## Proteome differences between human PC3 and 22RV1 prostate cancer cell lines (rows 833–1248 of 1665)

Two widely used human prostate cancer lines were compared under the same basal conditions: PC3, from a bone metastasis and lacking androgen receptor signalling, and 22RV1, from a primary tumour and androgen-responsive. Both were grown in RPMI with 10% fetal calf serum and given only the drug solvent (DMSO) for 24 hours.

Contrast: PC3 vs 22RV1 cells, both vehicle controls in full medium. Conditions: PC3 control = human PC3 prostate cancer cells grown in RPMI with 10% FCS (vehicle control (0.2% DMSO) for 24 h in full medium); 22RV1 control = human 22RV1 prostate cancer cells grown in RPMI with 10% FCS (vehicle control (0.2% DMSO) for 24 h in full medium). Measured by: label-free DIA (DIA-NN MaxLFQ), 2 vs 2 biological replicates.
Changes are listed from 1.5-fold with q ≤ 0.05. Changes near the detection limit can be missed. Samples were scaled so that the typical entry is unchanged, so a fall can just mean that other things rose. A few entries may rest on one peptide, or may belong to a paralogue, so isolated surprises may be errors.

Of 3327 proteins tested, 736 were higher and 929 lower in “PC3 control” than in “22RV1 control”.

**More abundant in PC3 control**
ENO1 (Alpha-enolase): 2.5x; RRM2 (Ribonucleoside-diphosphate reductase subunit M2): 2.5x; SLC25A24 (Mitochondrial adenyl nucleotide antiporter SLC25A24): 2.5x; NUP133 (Nuclear pore complex protein Nup133): 2.5x; REXO2 (Oligoribonuclease, mitochondrial): 2.5x; LRRC47 (Leucine-rich repeat-containing protein 47): 2.5x; MTA2 (Metastasis-associated protein MTA2): 2.5x; QKI (KH domain-containing RNA-binding protein QKI): 2.5x; COPA (Coatomer subunit alpha): 2.5x; RAB8A (Ras-related protein Rab-8A): 2.5x; CNP (2',3'-cyclic-nucleotide 3'-phosphodiesterase): 2.5x; CUL4B (Cullin-4B): 2.5x; USP14 (Ubiquitin carboxyl-terminal hydrolase 14): 2.5x; MCM5 (DNA replication licensing factor MCM5): 2.5x; STAMBP (STAM-binding protein): 2.5x; SRM (Spermidine synthase): 2.5x; LTA4H (Leukotriene A-4 hydrolase): 2.5x; NIFK (MKI67 FHA domain-interacting nucleolar phosphoprotein): 2.5x.
NOMO1 (BOS complex subunit NOMO1): 2.5x; KPNA6 (Importin subunit alpha-7): 2.5x; EIF6 (Eukaryotic translation initiation factor 6): 2.5x; C11orf68 (UPF0696 protein C11orf68): 2.5x; VMA21 (Vacuolar ATPase assembly integral membrane protein VMA21): 2.5x; IGF2R (Cation-independent mannose-6-phosphate receptor): 2.5x; AASDHPPT (L-aminoadipate-semialdehyde dehydrogenase-phosphopantetheinyl transferase): 2.5x; ATP2A2 (Sarcoplasmic/endoplasmic reticulum calcium ATPase 2): 2.5x; CCDC47 (PAT complex subunit CCDC47): 2.5x; TXNDC9 (Thioredoxin domain-containing protein 9): 2.5x; RHOG (Rho-related GTP-binding protein RhoG): 2.5x; MYO1C (Unconventional myosin-Ic): 2.5x; ERO1A (ERO1-like protein alpha): 2.5x; PI4K2A (Phosphatidylinositol 4-kinase type 2-alpha): 2.4x; HSF1 (Heat shock factor protein 1): 2.4x; BUB3 (Mitotic checkpoint protein BUB3): 2.4x; MCM6 (DNA replication licensing factor MCM6): 2.4x; ACO1 (Cytoplasmic aconitate hydratase): 2.4x.
PSMD3 (26S proteasome non-ATPase regulatory subunit 3): 2.4x; PTPN12 (Tyrosine-protein phosphatase non-receptor type 12): 2.4x; MYDGF (Myeloid-derived growth factor): 2.4x; TCERG1 (Transcription elongation regulator 1): 2.4x; RNMT (mRNA cap guanine-N(7) methyltransferase): 2.4x; RHOA (Transforming protein RhoA): 2.4x; FARSB (Phenylalanine--tRNA ligase beta subunit): 2.4x; GART (Trifunctional purine biosynthetic protein adenosine-3): 2.4x; XPO1 (Exportin-1): 2.4x; RAN (GTP-binding nuclear protein Ran): 2.4x; DNAJC7 (DnaJ homolog subfamily C member 7): 2.4x; HSP90AB2P (Putative heat shock protein HSP 90-beta 2): 2.4x; NUP93 (Nuclear pore complex protein Nup93): 2.4x; CCT8 (T-complex protein 1 subunit theta): 2.4x; TARS2 (Threonine--tRNA ligase, mitochondrial): 2.4x; STX17 (Syntaxin-17): 2.4x; GFPT1 (Glutamine--fructose-6-phosphate aminotransferase [isomerizing] 1): 2.4x; PSMD13 (26S proteasome non-ATPase regulatory subunit 13): 2.4x.
DLD (Dihydrolipoyl dehydrogenase, mitochondrial): 2.4x; RPL34 (Large ribosomal subunit protein eL34): 2.4x; ZNF281 (Zinc finger protein 281): 2.4x; ACTN4 (Alpha-actinin-4): 2.4x; RAC1 (Ras-related C3 botulinum toxin substrate 1): 2.4x; RPS8 (Small ribosomal subunit protein eS8): 2.4x; MYH9 (Myosin-9): 2.4x; SLC25A3 (Solute carrier family 25 member 3): 2.4x; EIF3I (Eukaryotic translation initiation factor 3 subunit I): 2.3x; HNRNPH2 (Heterogeneous nuclear ribonucleoprotein H2): 2.3x; SARS1 (Serine--tRNA ligase, cytoplasmic): 2.3x; AIDA (Axin interactor, dorsalization-associated protein): 2.3x; RIOK2 (Serine/threonine-protein kinase RIO2): 2.3x; MRPS5 (Small ribosomal subunit protein uS5m): 2.3x; DDX21 (Nucleolar RNA helicase 2): 2.3x; ACAP2 (Arf-GAP with coiled-coil, ANK repeat and PH domain-containing protein 2): 2.3x; TNPO3 (Transportin-3): 2.3x; TMEM9 (Proton-transporting V-type ATPase complex assembly regulator TMEM9): 2.3x.
HSPA1A/HSPA1B (Heat shock 70 kDa protein 1A): 2.3x; PLAA (Phospholipase A-2-activating protein): 2.3x; NCOA5 (Nuclear receptor coactivator 5): 2.3x; REEP6 (Receptor expression-enhancing protein 6): 2.3x; NAA25 (N-alpha-acetyltransferase 25, NatB auxiliary subunit): 2.3x; CLPB (Mitochondrial disaggregase): 2.3x; TBL1XR1 (F-box-like/WD repeat-containing protein TBL1XR1): 2.3x; RPS13 (Small ribosomal subunit protein uS15): 2.3x; GNAI2 (Guanine nucleotide-binding protein G(i) subunit alpha-2): 2.3x; RPL37A (Large ribosomal subunit protein eL43): 2.3x; PLS3 (Plastin-3): 2.3x; RAD21 (Double-strand-break repair protein rad21 homolog): 2.3x; RDH11 (Retinol dehydrogenase 11): 2.3x; HLA-C (HLA class I histocompatibility antigen, C alpha chain): 2.3x; POLD1 (DNA polymerase delta catalytic subunit): 2.3x; CKAP5 (Cytoskeleton-associated protein 5): 2.3x; PPAT (Amidophosphoribosyltransferase): 2.3x; RPL18 (Large ribosomal subunit protein eL18): 2.3x.
TTC1 (Tetratricopeptide repeat protein 1): 2.3x; RPN2 (Dolichyl-diphosphooligosaccharide--protein glycosyltransferase subunit 2): 2.3x; USO1 (General vesicular transport factor p115): 2.3x; AARS2 (Alanine--tRNA ligase, mitochondrial): 2.2x; SEPTIN11 (Septin-11): 2.2x; CSTF3 (Cleavage stimulation factor subunit 3): 2.2x; RPL15 (Large ribosomal subunit protein eL15): 2.2x; RPL4 (Large ribosomal subunit protein uL4): 2.2x; WDR82 (WD repeat-containing protein 82): 2.2x; POP1 (Ribonucleases P/MRP protein subunit POP1): 2.2x; PRKAR2A (cAMP-dependent protein kinase type II-alpha regulatory subunit): 2.2x; FADD (FAS-associated death domain protein): 2.2x; MOB3A (MOB kinase activator 3A): 2.2x; IMPDH2 (Inosine-5'-monophosphate dehydrogenase 2): 2.2x; TPD52L2 (Tumor protein D54): 2.2x; RAVER1 (Ribonucleoprotein PTB-binding 1): 2.2x; UBA1 (Ubiquitin-like modifier-activating enzyme 1): 2.2x; PABPC1 (Polyadenylate-binding protein 1): 2.2x.
DYNC1I2 (Cytoplasmic dynein 1 intermediate chain 2): 2.2x; RPL3 (Large ribosomal subunit protein uL3): 2.2x; IDH3B (Isocitrate dehydrogenase [NAD] subunit beta, mitochondrial): 2.2x; NOP58 (Nucleolar protein 58): 2.2x; HADHB (Trifunctional enzyme subunit beta, mitochondrial): 2.2x; ELAVL1 (ELAV-like protein 1): 2.2x; GIT2 (ARF GTPase-activating protein GIT2): 2.2x; U2AF1 (Splicing factor U2AF 35 kDa subunit): 2.2x; ETF1 (Eukaryotic peptide chain release factor subunit 1): 2.2x; PLIN3 (Perilipin-3): 2.2x; CPOX (Oxygen-dependent coproporphyrinogen-III oxidase, mitochondrial): 2.2x; EIF3L (Eukaryotic translation initiation factor 3 subunit L): 2.2x; MVD (Diphosphomevalonate decarboxylase): 2.2x; RAP1A (Ras-related protein Rap-1A): 2.1x; RIC8A (Chaperone Ric-8A): 2.1x; DYNC1LI2 (Cytoplasmic dynein 1 light intermediate chain 2): 2.1x; ARSB (Arylsulfatase B): 2.1x; CDC5L (Cell division cycle 5-like protein): 2.1x.
MCM3 (DNA replication licensing factor MCM3): 2.1x; DDX6 (Probable ATP-dependent RNA helicase DDX6): 2.1x; PRDX1 (Peroxiredoxin-1): 2.1x; EXOC7 (Exocyst complex component 7): 2.1x; SLC25A5 (ADP/ATP translocase 2): 2.1x; BZW2 (eIF5-mimic protein 1): 2.1x; IARS1 (Isoleucine--tRNA ligase, cytoplasmic): 2.1x; CCT6A (T-complex protein 1 subunit zeta): 2.1x; PGK1 (Phosphoglycerate kinase 1): 2.1x; GNB2 (Guanine nucleotide-binding protein G(I)/G(S)/G(T) subunit beta-2): 2.1x; DDX5 (Probable ATP-dependent RNA helicase DDX5): 2.1x; HSPA4 (Heat shock 70 kDa protein 4): 2.1x; SNRNP40 (U5 small nuclear ribonucleoprotein 40 kDa protein): 2.1x; PSMB4 (Proteasome subunit beta type-4): 2.1x; PRPF8 (Pre-mRNA-processing-splicing factor 8): 2.1x; PNPT1 (Polyribonucleotide nucleotidyltransferase 1, mitochondrial): 2.1x; SMU1 (WD40 repeat-containing protein SMU1): 2.1x; RPA1 (Replication protein A 70 kDa DNA-binding subunit): 2.1x.
MSN (Moesin): 2.1x; RPL7 (Large ribosomal subunit protein uL30): 2.1x; SEC22B (Vesicle-trafficking protein SEC22b): 2.1x; DHRS7 (Dehydrogenase/reductase SDR family member 7): 2.1x; TPMT (Thiopurine S-methyltransferase): 2.1x; LMNB2 (Lamin-B2): 2.1x; BCAR1 (Breast cancer anti-estrogen resistance protein 1): 2.1x; CCDC154 (Coiled-coil domain-containing protein 154): 2.1x; RUVBL2 (RuvB-like 2): 2.1x; TIGAR (Fructose-2,6-bisphosphatase TIGAR): 2.1x; RSL1D1 (Ribosomal L1 domain-containing protein 1): 2.1x; AHNAK (Neuroblast differentiation-associated protein AHNAK): 2.1x; DDX39B (Spliceosome RNA helicase DDX39B): 2.1x; AP2A1 (AP-2 complex subunit alpha-1): 2.1x; FXR1 (RNA-binding protein FXR1): 2.1x; CCDC50 (Coiled-coil domain-containing protein 50): 2.1x; MTAP (S-methyl-5'-thioadenosine phosphorylase): 2.1x; PRKDC (DNA-dependent protein kinase catalytic subunit): 2.1x.
ME2 (NAD-dependent malic enzyme, mitochondrial): 2.1x; AP2B1 (AP-2 complex subunit beta): 2x; CYRIB (CYFIP-related Rac1 interactor B): 2x; CCT5 (T-complex protein 1 subunit epsilon): 2x; PFKL (ATP-dependent 6-phosphofructokinase, liver type): 2x; TXNL1 (Thioredoxin-like protein 1): 2x; MAT2A (S-adenosylmethionine synthase isoform type-2): 2x; VMA12 (Vacuolar ATPase assembly protein VMA12): 2x; OTULIN (Ubiquitin thioesterase otulin): 2x; FBL (rRNA 2'-O-methyltransferase fibrillarin): 2x; SNRNP200 (U5 small nuclear ribonucleoprotein 200 kDa helicase): 2x; BYSL (Bystin): 2x; TCP1 (T-complex protein 1 subunit alpha): 2x; RELA (Transcription factor p65): 2x; CMBL (Carboxymethylenebutenolidase homolog): 2x; PFN2 (Profilin-2): 2x; DUS3L (tRNA-dihydrouridine(47) synthase [NAD(P)(+)]-like): 2x; PSMA3 (Proteasome subunit alpha type-3): 2x.
UTP14A (U3 small nucleolar RNA-associated protein 14 homolog A): 2x; SERPINB6 (Serpin B6): 2x; MLEC (Malectin): 2x; CARS1 (Cysteine--tRNA ligase, cytoplasmic): 2x; PRDX6 (Peroxiredoxin-6): 2x; GSS (Glutathione synthetase): 2x; HNRNPU (Heterogeneous nuclear ribonucleoprotein U): 2x; ARFGAP1 (ADP-ribosylation factor GTPase-activating protein 1): 2x; LACTB2 (Endoribonuclease LACTB2): 2x; NHERF1 (Na(+)/H(+) exchange regulatory cofactor NHE-RF1): 2x; CCT7 (T-complex protein 1 subunit eta): 2x; SPATS2 (Spermatogenesis-associated serine-rich protein 2): 2x; YES1 (Tyrosine-protein kinase Yes): 2x; RAB1B (Ras-related protein Rab-1B): 2x; MRTO4 (mRNA turnover protein 4 homolog): 2x; GARS1 (Glycine--tRNA ligase): 2x; PSMD11 (26S proteasome non-ATPase regulatory subunit 11): 2x; AIP (AH receptor-interacting protein): 2x.
PDLIM5 (PDZ and LIM domain protein 5): 2x; CNN2 (Calponin-2): 2x; RAB10 (Ras-related protein Rab-10): 2x; NKRF (NF-kappa-B-repressing factor): 2x; RPS3 (Small ribosomal subunit protein uS3): 2x; HSDL2 (Hydroxysteroid dehydrogenase-like protein 2): 2x; SYNGR2 (Synaptogyrin-2): 2x; EEF1A2 (Elongation factor 1-alpha 2): 2x; TYMS (Thymidylate synthase): 2x; EEF1A1/EEF1A1P5 (Elongation factor 1-alpha 1): 2x.

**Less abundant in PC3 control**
ATP6V1E1 (V-type proton ATPase subunit E 1): 2.8x; UBQLN2 (Ubiquilin-2): 2.8x; ARSA (Arylsulfatase A): 2.8x; STRBP (Spermatid perinuclear RNA-binding protein): 2.8x; CGGBP1 (CGG triplet repeat-binding protein 1): 2.8x; REPS1 (RalBP1-associated Eps domain-containing protein 1): 2.7x; NDUFAB1 (Acyl carrier protein, mitochondrial): 2.7x; GPT2 (Alanine aminotransferase 2): 2.7x; MTX3 (Metaxin-3): 2.7x; LIN54 (Protein lin-54 homolog): 2.7x; ANP32E (Acidic leucine-rich nuclear phosphoprotein 32 family member E): 2.7x; FAM162A (Protein FAM162A): 2.7x; COL3A1 (Collagen alpha-1(III) chain): 2.7x.
MORF4L1 (Mortality factor 4-like protein 1): 2.7x; CLPP (ATP-dependent Clp protease proteolytic subunit, mitochondrial): 2.7x; LAMP2 (Lysosome-associated membrane glycoprotein 2): 2.7x; NIPSNAP1 (Protein NipSnap homolog 1): 2.7x; CHMP1A (Charged multivesicular body protein 1a): 2.7x; AKR1C3 (Aldo-keto reductase family 1 member C3): 2.7x; PIH1D1 (PIH1 domain-containing protein 1): 2.7x; AIMP1 (Aminoacyl tRNA synthase complex-interacting multifunctional protein 1): 2.7x; SERPING1 (Plasma protease C1 inhibitor): 2.7x; CYB5B (Cytochrome b5 type B): 2.7x; WNK1 (Serine/threonine-protein kinase WNK1): 2.7x; COPS8 (COP9 signalosome complex subunit 8): 2.7x; MBD2 (Methyl-CpG-binding domain protein 2): 2.7x.
GM2A (Ganglioside GM2 activator): 2.7x; TXNRD2 (Thioredoxin reductase 2, mitochondrial): 2.7x; LSM14A (Protein LSM14 homolog A): 2.7x; LIG1 (DNA ligase 1): 2.7x; SLC27A3 (Long-chain fatty acid transport protein 3): 2.7x; CHMP2A (Charged multivesicular body protein 2a): 2.7x; TCEAL4 (Transcription elongation factor A protein-like 4): 2.7x; MORF4L2 (Mortality factor 4-like protein 2): 2.7x; LARP4B (La-related protein 4B): 2.6x; PEBP1 (Phosphatidylethanolamine-binding protein 1): 2.6x; NEK9 (Serine/threonine-protein kinase Nek9): 2.6x; TPP1 (Tripeptidyl-peptidase 1): 2.6x; ADAM9 (Disintegrin and metalloproteinase domain-containing protein 9): 2.6x.
DCP1A (mRNA-decapping enzyme 1A): 2.6x; IMPA2 (Inositol monophosphatase 2): 2.6x; GEMIN8 (Gem-associated protein 8): 2.6x; POU2F1 (POU domain, class 2, transcription factor 1): 2.6x; PCMT1 (Protein-L-isoaspartate(D-aspartate) O-methyltransferase): 2.6x; ZCCHC8 (Zinc finger CCHC domain-containing protein 8): 2.6x; MIEN1 (Migration and invasion enhancer 1): 2.6x; TOR1AIP1 (Torsin-1A-interacting protein 1): 2.6x; POLR1G (DNA-directed RNA polymerase I subunit RPA34): 2.6x; GSTK1 (Glutathione S-transferase kappa 1): 2.6x; COX4I1 (Cytochrome c oxidase subunit 4 isoform 1, mitochondrial): 2.6x; PHC3 (Polyhomeotic-like protein 3): 2.6x; ATP1B1 (Sodium/potassium-transporting ATPase subunit beta-1): 2.6x.
PCBP1 (Poly(rC)-binding protein 1): 2.6x; PFDN5 (Prefoldin subunit 5): 2.6x; FUS (RNA-binding protein FUS): 2.6x; SCP2 (Sterol carrier protein 2): 2.6x; ABHD12 (Lysophosphatidylserine lipase ABHD12): 2.6x; LEMD3 (Inner nuclear membrane protein Man1): 2.6x; CLTB (Clathrin light chain B): 2.6x; ZNF503 (Zinc finger protein 503): 2.6x; PPP3CA (Protein phosphatase 3 catalytic subunit alpha): 2.6x; IRGQ (Immunity-related GTPase family Q protein): 2.6x; HIC2 (Hypermethylated in cancer 2 protein): 2.5x; SAP18 (Histone deacetylase complex subunit SAP18): 2.5x; MRPL15 (Large ribosomal subunit protein uL15m): 2.5x.
BCAT2 (Branched-chain-amino-acid aminotransferase, mitochondrial): 2.5x; IFITM3 (Interferon-induced transmembrane protein 3): 2.5x; F10 (Coagulation factor X): 2.5x; NUDT21 (Cleavage and polyadenylation specificity factor subunit 5): 2.5x; COL1A1 (Collagen alpha-1(I) chain): 2.5x; DNAJA3 (DnaJ homolog subfamily A member 3, mitochondrial): 2.5x; UBQLN4 (Ubiquilin-4): 2.5x; CREB1 (Cyclic AMP-responsive element-binding protein 1): 2.5x; LARP4 (La-related protein 4): 2.5x; COL6A2 (Collagen alpha-2(VI) chain): 2.5x; TSR2 (Pre-rRNA-processing protein TSR2 homolog): 2.5x; ASRGL1 (Isoaspartyl peptidase/L-asparaginase): 2.5x; ETFA (Electron transfer flavoprotein subunit alpha, mitochondrial): 2.5x.
MRPL17 (Large ribosomal subunit protein bL17m): 2.5x; BANF1 (Barrier-to-autointegration factor): 2.5x; SSBP1 (Single-stranded DNA-binding protein, mitochondrial): 2.5x; SEPHS1 (Selenide, water dikinase 1): 2.5x; STX6 (Syntaxin-6): 2.5x; SYS1 (Protein SYS1 homolog): 2.5x; UCK2 (Uridine-cytidine kinase 2): 2.5x; SRSF9 (Serine/arginine-rich splicing factor 9): 2.5x; KHDRBS1 (KH domain-containing, RNA-binding, signal transduction-associated protein 1): 2.5x; RBM7 (RNA-binding protein 7): 2.5x; UBE2H (Ubiquitin-conjugating enzyme E2 H): 2.5x; UBFD1 (Ubiquitin domain-containing protein UBFD1): 2.5x; MCCC2 (Methylcrotonoyl-CoA carboxylase beta chain, mitochondrial): 2.5x.
MRPL58 (Large ribosomal subunit protein mL62): 2.5x; FKBP10 (Peptidyl-prolyl cis-trans isomerase FKBP10): 2.5x; FMOD (Fibromodulin): 2.5x; LYRM7 (Complex III assembly factor LYRM7): 2.5x; GAR1 (H/ACA ribonucleoprotein complex subunit 1): 2.5x; NOLC1 (Nucleolar and coiled-body phosphoprotein 1): 2.5x; CNOT9 (CCR4-NOT transcription complex subunit 9): 2.4x; GNS (N-acetylglucosamine-6-sulfatase): 2.4x; ACY1 (Aminoacylase-1): 2.4x; MSL1 (Male-specific lethal 1 homolog): 2.4x; PPP1R14B (Protein phosphatase 1 regulatory subunit 14B): 2.4x; RPL38 (Large ribosomal subunit protein eL38): 2.4x; COX20 (Cytochrome c oxidase assembly protein COX20, mitochondrial): 2.4x.
MRPL27 (Large ribosomal subunit protein bL27m): 2.4x; CAAP1 (Caspase activity and apoptosis inhibitor 1): 2.4x; PDXDC1 (Pyridoxal-dependent decarboxylase domain-containing protein 1): 2.4x; PCBP2 (Poly(rC)-binding protein 2): 2.4x; CAT (Catalase): 2.4x; SHROOM1 (Protein Shroom1): 2.4x; PTGES2 (Prostaglandin E synthase 2): 2.4x; RABAC1 (Prenylated Rab acceptor protein 1): 2.4x; STX8 (Syntaxin-8): 2.4x; TIMP1 (Metalloproteinase inhibitor 1): 2.4x; SRSF10 (Serine/arginine-rich splicing factor 10): 2.4x; EIF4ENIF1 (Eukaryotic translation initiation factor 4E transporter): 2.4x; DBNL (Drebrin-like protein): 2.4x.
NELFE (Negative elongation factor E): 2.4x; CIZ1 (Cip1-interacting zinc finger protein): 2.4x; HDHD3 (Haloacid dehalogenase-like hydrolase domain-containing protein 3): 2.4x; CIRBP (Cold-inducible RNA-binding protein): 2.4x; GINS2 (DNA replication complex GINS protein PSF2): 2.4x; H2AZ1/H2AZ2 (Histone H2A.Z): 2.4x; WAC (WW domain-containing adapter protein with coiled-coil): 2.4x; ZBTB10 (Zinc finger and BTB domain-containing protein 10): 2.3x; CYB5A (Cytochrome b5): 2.3x; AFM (Afamin): 2.3x; H2AC20/H2AC18 (Histone H2A type 2-C): 2.3x; COMMD8 (COMM domain-containing protein 8): 2.3x; CNOT2 (CCR4-NOT transcription complex subunit 2): 2.3x.
RPLP2 (Large ribosomal subunit protein P2): 2.3x; TRAFD1 (TRAF-type zinc finger domain-containing protein 1): 2.3x; NDUFA7 (NADH dehydrogenase [ubiquinone] 1 alpha subcomplex subunit 7): 2.3x; MKI67 (Proliferation marker protein Ki-67): 2.3x; PAK4 (Serine/threonine-protein kinase PAK 4): 2.3x; HNRNPD (Heterogeneous nuclear ribonucleoprotein D0): 2.3x; ATXN2 (Ataxin-2): 2.3x; RB1CC1 (RB1-inducible coiled-coil protein 1): 2.3x; PSME3IP1 (PSME3-interacting protein): 2.3x; POLB (DNA polymerase beta): 2.3x; ZFYVE19 (Abscission/NoCut checkpoint regulator): 2.3x; C8orf82 (UPF0598 protein C8orf82): 2.3x; PSIP1 (PC4 and SFRS1-interacting protein): 2.3x.
NELFA (Negative elongation factor A): 2.3x; TPI1 (Triosephosphate isomerase): 2.3x; UBE2S (Ubiquitin-conjugating enzyme E2 S): 2.3x; UBXN7 (UBX domain-containing protein 7): 2.3x; PMVK (Phosphomevalonate kinase): 2.3x; GLOD4 (Glyoxalase domain-containing protein 4): 2.3x; SERBP1 (SERPINE1 mRNA-binding protein 1): 2.3x; MACROD1 (ADP-ribose glycohydrolase MACROD1): 2.3x; NDUFB6 (NADH dehydrogenase [ubiquinone] 1 beta subcomplex subunit 6): 2.3x; AK3 (GTP:AMP phosphotransferase AK3, mitochondrial): 2.3x; MRPL38 (Large ribosomal subunit protein mL38): 2.3x; COMP (Cartilage oligomeric matrix protein): 2.3x; GOSR1 (Golgi SNAP receptor complex member 1): 2.3x.
NUP58 (Nucleoporin p58/p45): 2.2x; UBAP1 (Ubiquitin-associated protein 1): 2.2x; SSH3 (Protein phosphatase Slingshot homolog 3): 2.2x; EXOSC6 (Exosome complex component MTR3): 2.2x; CCND1 (G1/S-specific cyclin-D1): 2.2x; ING5 (Inhibitor of growth protein 5): 2.2x; BCAM (Basal cell adhesion molecule): 2.2x; SEC61B (Protein transport protein Sec61 subunit beta): 2.2x; SH3BP1 (SH3 domain-binding protein 1): 2.2x; PMF1 (Polyamine-modulated factor 1): 2.2x; UBE2N (Ubiquitin-conjugating enzyme E2 N): 2.2x; SSR1 (Translocon-associated protein subunit alpha): 2.2x; PPP4R2 (Serine/threonine-protein phosphatase 4 regulatory subunit 2): 2.2x.
MRPL14 (Large ribosomal subunit protein uL14m): 2.2x; FTO (Alpha-ketoglutarate-dependent dioxygenase FTO): 2.2x; TMEM126A (Transmembrane protein 126A): 2.2x; SMARCE1 (SWI/SNF-related matrix-associated actin-dependent regulator of chromatin subfamily E member 1): 2.2x; MIS12 (Protein MIS12 homolog): 2.2x; CIB1 (Calcium and integrin-binding protein 1): 2.2x; C1orf198 (Uncharacterized protein C1orf198): 2.2x; ATP6V1H (V-type proton ATPase subunit H): 2.2x; FILIP1 (Filamin-A-interacting protein 1): 2.2x; HNRNPK (Heterogeneous nuclear ribonucleoprotein K): 2.2x; ASB9 (Ankyrin repeat and SOCS box protein 9): 2.2x; TXNDC12 (Thioredoxin domain-containing protein 12): 2.2x; MRPL12 (Large ribosomal subunit protein bL12m): 2.2x.
LAMTOR3 (Ragulator complex protein LAMTOR3): 2.2x; DMAC2 (Distal membrane-arm assembly complex protein 2): 2.2x; SARNP (SAP domain-containing ribonucleoprotein): 2.2x; MRPL4 (Large ribosomal subunit protein uL4m): 2.2x; COX6C (Cytochrome c oxidase subunit 6C): 2.2x; SLC7A5 (Large neutral amino acids transporter small subunit 1): 2.1x; AVEN (Cell death regulator Aven): 2.1x; PARK7 (Parkinson disease protein 7): 2.1x; STX12 (Syntaxin-12): 2.1x; CPT2 (Carnitine O-palmitoyltransferase 2, mitochondrial): 2.1x; DCPS (m7GpppX diphosphatase): 2.1x; GTSE1 (G2 and S phase-expressed protein 1): 2.1x; CSNK2B (Casein kinase II subunit beta): 2.1x.
SETD7 (Histone-lysine N-methyltransferase SETD7): 2.1x; AK4 (Adenylate kinase 4, mitochondrial): 2.1x; ENPP4 (Bis(5'-adenosyl)-triphosphatase ENPP4): 2.1x; NECAP1 (Adaptin ear-binding coat-associated protein 1): 2.1x; RPS27A (Ubiquitin-ribosomal protein eS31 fusion protein): 2.1x; BPNT2 (Golgi-resident adenosine 3',5'-bisphosphate 3'-phosphatase): 2.1x; TOR1AIP2 (Torsin-1A-interacting protein 2): 2.1x; TUBG1 (Tubulin gamma-1 chain): 2.1x; XIRP1 (Xin actin-binding repeat-containing protein 1): 2.1x; NSMCE3 (Non-structural maintenance of chromosomes element 3 homolog): 2.1x; CEP290 (Centrosomal protein of 290 kDa): 2.1x; ZFAND6 (AN1-type zinc finger protein 6): 2.1x; CTTN (Src substrate cortactin): 2.1x.